## Cavia porcellus TMEM11 Uncharacterized protein

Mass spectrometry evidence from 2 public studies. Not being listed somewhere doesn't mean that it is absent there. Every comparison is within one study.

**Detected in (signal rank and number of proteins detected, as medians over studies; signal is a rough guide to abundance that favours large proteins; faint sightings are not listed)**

  retina	no. 2900 of 6600 (1 study)
  sclera	no. 4000 of 6100 (1 study)
  choroid	no. 4300 of 6700 (1 study)

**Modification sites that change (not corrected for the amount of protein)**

  S13 phosphorylation (XP_005002010.1): left ventricle free wall of guinea pig hearts | aortic constriction plus isoproterenol heart failure vs sham control | 1.4× higher (n=4)
  S17 phosphorylation (XP_005002010.1): left ventricle free wall of guinea pig hearts | aortic constriction plus isoproterenol heart failure vs sham control | 1.7× higher (n=4)